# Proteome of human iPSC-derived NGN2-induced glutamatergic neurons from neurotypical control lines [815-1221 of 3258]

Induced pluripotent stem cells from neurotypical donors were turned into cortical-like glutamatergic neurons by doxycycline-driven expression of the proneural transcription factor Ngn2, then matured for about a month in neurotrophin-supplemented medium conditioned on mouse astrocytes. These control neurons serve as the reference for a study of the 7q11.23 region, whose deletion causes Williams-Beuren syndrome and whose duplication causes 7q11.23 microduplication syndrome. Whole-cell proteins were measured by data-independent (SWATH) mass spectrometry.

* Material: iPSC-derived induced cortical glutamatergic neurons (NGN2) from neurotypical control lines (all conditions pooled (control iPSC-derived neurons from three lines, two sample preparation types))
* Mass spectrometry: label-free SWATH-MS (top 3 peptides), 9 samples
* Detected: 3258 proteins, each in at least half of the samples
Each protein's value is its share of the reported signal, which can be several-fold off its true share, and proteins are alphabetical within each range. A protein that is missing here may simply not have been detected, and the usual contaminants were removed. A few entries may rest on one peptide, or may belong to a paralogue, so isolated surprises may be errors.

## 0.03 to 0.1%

| Gene | Protein id |
| --- | --- |
| CSDE1 | O75534 |
| EIF3A | Q14152 |
| FDFT1 | P37268 |
| KARS1 | Q15046 |
| LSS | P48449 |
| NUCB1 | Q02818 |
| OPA1 | O60313 |
| PABPC1 | P11940 |
| PFDN1 | O60925 |
| TMOD2 | Q9NZR1 |

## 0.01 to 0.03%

| Gene | Protein id |
| --- | --- |
| ABCE1 | P61221 |
| ABCF1 | Q8NE71 |
| ACAA2 | P42765 |
| ACAD8 | Q9UKU7 |
| ACADVL | P49748 |
| ACIN1 | Q9UKV3 |
| ACO1 | P21399 |
| ACOT13 | Q9NPJ3 |
| ACP2 | P11117 |
| ACSL3 | O95573 |
| ACSL4 | O60488 |
| ADAR | P55265 |
| AFDN | P55196 |
| AFG3L2 | Q9Y4W6 |
| AIFM1 | O95831 |
| AIMP1 | Q12904 |
| AIP | O00170 |
| AKAP12 | Q02952 |
| ALCAM | Q13740 |
| ALDH18A1 | P54886 |
| ALDH4A1 | P30038 |
| ALDH6A1 | Q02252 |
| ALDH9A1 | P49189 |
| AMPH | P49418 |
| ANP32E | Q9BTT0 |
| AP1B1 | Q10567 |
| AP1M1 | Q9BXS5 |
| AP3B2 | Q13367 |
| AP3D1 | O14617 |
| ARF5 | P84085 |
| ARHGAP1 | Q07960 |
| ARL2 | P36404 |
| ARL6IP5 | O75915 |
| ARPC5L | Q9BPX5 |
| ASMTL | O95671 |
| ATAD1 | Q8NBU5 |
| ATP1A1 | P05023 |
| ATP1B3 | P54709 |
| ATP2A2 | P16615 |
| ATP2B1 | P20020 |
| ATP6V1C1 | P21283 |
| ATP6V1H | Q9UI12 |
| ATP8A1 | Q9Y2Q0 |
| ATXN10 | Q9UBB4 |
| BAX | Q07812 |
| BAZ1B | Q9UIG0 |
| BLVRA | P53004 |
| BPNT1 | O95861 |
| BZW2 | Q9Y6E2 |
| CADM3 | Q8N126 |
| CADM4 | Q8NFZ8 |
| CADPS | Q9ULU8 |
| CAMK2D | Q13557 |
| CAPN1 | P07384 |
| CARHSP1 | Q9Y2V2 |
| CARM1 | Q86X55 |
| CARS1 | P49589 |
| CASK | O14936 |
| CBX1 | P83916 |
| CBX3 | Q13185 |
| CCDC6 | Q16204 |
| CD276 | Q5ZPR3 |
| CD59 | P13987 |
| CDK5 | Q00535 |
| CEP170 | Q5SW79 |
| CHCHD3 | Q9NX63 |
| CHD4 | Q14839 |
| CISD2 | Q8N5K1 |
| CKM | P06732 |
| CLASP1 | Q7Z460 |
| CLASP2 | O75122 |
| CLIC4 | Q9Y696 |
| CLIP2 | Q9UDT6 |
| CLUH | O75153 |
| CNN3 | Q15417 |
| CNP | P09543 |
| CNPY2 | Q9Y2B0 |
| COPE | O14579 |
| COPS2 | P61201 |
| COPS4 | Q9BT78 |
| COPS6 | Q7L5N1 |
| COPS8 | Q99627 |
| CORO1B | Q9BR76 |
| CORO7 | P57737 |
| COX7C | P15954 |
| CPE | P16870 |
| CPSF7 | Q8N684 |
| CRIP2 | P52943 |
| CRK | P46108 |
| CRYZ | Q08257 |
| CSK | P41240 |
| CTPS2 | Q9NRF8 |
| CYB5B | O43169 |
| CYB5R1 | Q9UHQ9 |
| CYC1 | P08574 |
| CYFIP2 | Q96F07 |
| DAD1 | P61803 |
| DAZAP1 | Q96EP5 |
| DBI | P07108 |
| DBNL | Q9UJU6 |
| DCTN4 | Q9UJW0 |
| DCXR | Q7Z4W1 |
| DDX3X | O00571 |
| DDX42 | Q86XP3 |
| DDX46 | Q7L014 |
| DEK | P35659 |
| DHCR7 | Q9UBM7 |
| DHX30 | Q7L2E3 |
| DLGAP4 | Q9Y2H0 |
| DNAJA1 | P31689 |
| DNAJA2 | O60884 |
| DNAJB11 | Q9UBS4 |
| DNMT1 | P26358 |
| DPP3 | Q9NY33 |
| DRAP1 | Q14919 |
| DUSP3 | P51452 |
| DUT | P33316 |
| DYNLT1 | P63172 |
| EHD1 | Q9H4M9 |
| EIF2A | Q9BY44 |
| EIF3B | P55884 |
| EIF3D | O15371 |
| EIF3E | P60228 |
| EIF3F | O00303 |
| EIF3H | O15372 |
| EIF4E | P06730 |
| EIF4H | Q15056 |
| EIF5A | P63241 |
| EIF6 | P56537 |
| EMC1 | Q8N766 |
| ENAH | Q8N8S7 |
| EPB41 | P11171 |
| EPB41L1 | Q9H4G0 |
| EPN1 | Q9Y6I3 |
| ERGIC1 | Q969X5 |
| ERH | P84090 |
| ERLIN2 | O94905 |
| ESD | P10768 |
| ETF1 | P62495 |
| FAM98B | Q52LJ0 |
| FEN1 | P39748 |
| FIP1L1 | Q6UN15 |
| FKBP2 | P26885 |
| FLNC | Q14315 |
| FSD1 | Q9BTV5 |
| G3BP2 | Q9UN86 |
| GAA | P10253 |
| GBA1 | P04062 |
| GDAP1L1 | Q96MZ0 |
| GET3 | O43681 |
| GLRX | P35754 |
| GLRX3 | O76003 |
| GLS | O94925 |
| GMPS | P49915 |
| GNAI3 | P08754 |
| GNAZ | P19086 |
| GPD2 | P43304 |
| GPS1 | Q13098 |
| GPX1 | P07203 |
| GRSF1 | Q12849 |
| GSN | P06396 |
| GSPT1 | P15170 |
| GSR | P00390 |
| GSS | P48637 |
| GSTM2 | P28161 |
| GSTM3 | P21266 |
| GSTO1 | P78417 |
| GTPBP4 | Q9BZE4 |
| HADH | Q16836 |
| HAGH | Q16775 |
| HDAC2 | Q92769 |
| HGS | O14964 |
| HNRNPF | P52597 |
| HNRNPUL1 | Q9BUJ2 |
| HPRT1 | P00492 |
| HSD17B4 | P51659 |
| HSPA12A | O43301 |
| IFT27 | Q9BW83 |
| IGF2BP2 | Q9Y6M1 |
| IPO4 | Q8TEX9 |
| IPO7 | O95373 |
| LAMP2 | P13473 |
| LARP1 | Q6PKG0 |
| LBR | Q14739 |
| LETM1 | O95202 |
| LIG1 | P18858 |
| LLGL1 | Q15334 |
| LMAN1 | P49257 |
| LMNA | P02545 |
| LONP1 | P36776 |
| LRP1 | Q07954 |
| LRPPRC | P42704 |
| LSM6 | P62312 |
| MACF1 | Q9UPN3 |
| MAGED2 | Q9UNF1 |
| MANF | P55145 |
| MAP1LC3A | Q9H492 |
| MAP1S | Q66K74 |
| MAT2A | P31153 |
| MCTS1 | Q9ULC4 |
| ME2 | P23368 |
| MGST3 | O14880 |
| MOGS | Q13724 |
| MPST | P25325 |
| MRPS23 | Q9Y3D9 |
| MSH6 | P52701 |
| MTA2 | O94776 |
| MTAP | Q13126 |
| MTCL3 | Q5TF21 |
| MTDH | Q86UE4 |
| MTPN | P58546 |
| MYBBP1A | Q9BQG0 |
| MYG1 | Q9HB07 |
| MYO18A | Q92614 |
| NAE1 | Q13564 |
| NAGA | P17050 |
| NAMPT | P43490 |
| NAPG | Q99747 |
| NCDN | Q9UBB6 |
| NCKAP1 | Q9Y2A7 |
| NCLN | Q969V3 |
| NDUFA10 | O95299 |
| NDUFA9 | Q16795 |
| NDUFB10 | O96000 |
| NDUFB4 | O95168 |
| NDUFS8 | O00217 |
| NFASC | O94856 |
| NIPSNAP2 | O75323 |
| NIPSNAP3A | Q9UFN0 |
| NLN | Q9BYT8 |
| NOP56 | O00567 |
| NOP58 | Q9Y2X3 |
| NOVA2 | Q9UNW9 |
| NT5DC2 | Q9H857 |
| NUCKS1 | Q9H1E3 |
| NUDCD1 | Q96RS6 |
| NUMA1 | Q14980 |
| NUP54 | Q7Z3B4 |
| NXF1 | Q9UBU9 |
| OGDH | Q02218 |
| OXCT1 | P55809 |
| OXSR1 | O95747 |
| P2RX3 | P56373 |
| PABPN1 | Q86U42 |
| PAICS | P22234 |
| PAIP1 | Q9H074 |
| PAPSS1 | O43252 |
| PBDC1 | Q9BVG4 |
| PCK2 | Q16822 |
| PCNA | P12004 |
| PDHX | O00330 |
| PFAS | O15067 |
| PFDN5 | Q99471 |
| PFKL | P17858 |
| PGRMC2 | O15173 |
| PHPT1 | Q9NRX4 |
| PIN1 | Q13526 |
| PITHD1 | Q9GZP4 |
| PLAA | Q9Y263 |
| PLCG1 | P19174 |
| PLEC | Q15149 |
| PMPCB | O75439 |
| PMVK | Q15126 |
| PNN | Q9H307 |
| POR | P16435 |
| PPA2 | Q9H2U2 |
| PPIH | O43447 |
| PPM1G | O15355 |
| PPME1 | Q9Y570 |
| PPP1CA | P62136 |
| PPP2R2A | P63151 |
| PPP2R5D | Q14738 |
| PPP3CB | P16298 |
| PRDX4 | Q13162 |
| PRMT5 | O14744 |
| PRPF40A | O75400 |
| PRPF6 | O94906 |
| PRPSAP2 | O60256 |
| PRRC2C | Q9Y520 |
| PSMB3 | P49720 |
| PSMD8 | P48556 |
| PSME1 | Q06323 |
| PSPH | P78330 |
| PTBP1 | P26599 |
| QARS1 | P47897 |
| QPRT | Q15274 |
| RAB1A | P62820 |
| RAB31 | Q13636 |
| RAB3A | P20336 |
| RAB5B | P61020 |
| RAB5C | P51148 |
| RAB6B | Q9NRW1 |
| RABL3 | Q5HYI8 |
| RAI14 | Q9P0K7 |
| RBBP4 | Q09028 |
| RBM12 | Q9NTZ6 |
| RBM14 | Q96PK6 |
| RBM25 | P49756 |
| RBM3 | P98179 |
| RBM39 | Q14498 |
| RBM8A | Q9Y5S9 |
| RCC2 | Q9P258 |
| RDX | P35241 |
| RECQL | P46063 |
| RHOA | P61586 |
| RNMT | O43148 |
| RNPS1 | Q15287 |
| RPA1 | P27694 |
| RPA3 | P35244 |
| RPL28 | P46779 |
| RPS17 | P08708 |
| SAMM50 | Q9Y512 |
| SAP18 | O00422 |
| SARM1 | Q6SZW1 |
| SARNP | P82979 |
| SART3 | Q15020 |
| SCCPDH | Q8NBX0 |
| SCFD1 | Q8WVM8 |
| SDHB | P21912 |
| SEC11A | P67812 |
| SEC23A | Q15436 |
| SEPHS1 | P49903 |
| SERBP1 | Q8NC51 |
| SERPINH1 | P50454 |
| SET | Q01105 |
| SF1 | Q15637 |
| SF3A2 | Q15428 |
| SF3A3 | Q12874 |
| SH3BGRL | O75368 |
| SH3GL1 | Q99961 |
| SHTN1 | A0MZ66 |
| SLC25A12 | O75746 |
| SLC25A6 | P12236 |
| SLIRP | Q9GZT3 |
| SMAP1 | Q8IYB5 |
| SMARCA4 | P51532 |
| SMARCA5 | O60264 |
| SMARCE1 | Q969G3 |
| SMC3 | Q9UQE7 |
| SMC4 | Q9NTJ3 |
| SNAP25 | P60880 |
| SNRNP40 | Q96DI7 |
| SNRPA | P09012 |
| SNRPA1 | P09661 |
| SNW1 | Q13573 |
| SON | P18583 |
| SORD | Q00796 |
| SRM | P19623 |
| SRRT | Q9BXP5 |
| SRSF11 | Q05519 |
| SSR4 | P51571 |
| SSRP1 | Q08945 |
| STAM | Q92783 |
| STMN2 | Q93045 |
| STRAP | Q9Y3F4 |
| STT3A | P46977 |
| STX12 | Q86Y82 |
| SUGP2 | Q8IX01 |
| SUPT16H | Q9Y5B9 |
| SURF4 | O15260 |
| SYN1 | P17600 |
| TCAF1 | Q9Y4C2 |
| TCEA1 | P23193 |
| TCOF1 | Q13428 |
| TFAM | Q00059 |
| TFG | Q92734 |
| TIPRL | O75663 |
| TM9SF3 | Q9HD45 |
| TM9SF4 | Q92544 |
| TMEM35A | Q53FP2 |
| TMEM43 | Q9BTV4 |
| TOMM40 | O96008 |
| TOP1 | P11387 |
| TPT1 | P13693 |
| TRAP1 | Q12931 |
| TRMT10C | Q7L0Y3 |
| TXNDC12 | O95881 |
| TXNRD1 | Q16881 |
| UBAP2L | Q14157 |
| UBE2K | P61086 |
| UBE2L3 | P68036 |
| UBE2V1 | Q13404 |
| UBTF | P17480 |
| UCHL5 | Q9Y5K5 |
| UFM1 | P61960 |
| UPF1 | Q92900 |
| USO1 | O60763 |
| VARS1 | P26640 |
| VAT1L | Q9HCJ6 |
| VGF | O15240 |
| VPS26B | Q4G0F5 |
| VTA1 | Q9NP79 |
| WARS1 | P23381 |
| XPO1 | O14980 |
| YARS1 | P54577 |
| YBX1 | P67809 |
| ZNF512 | Q96ME7 |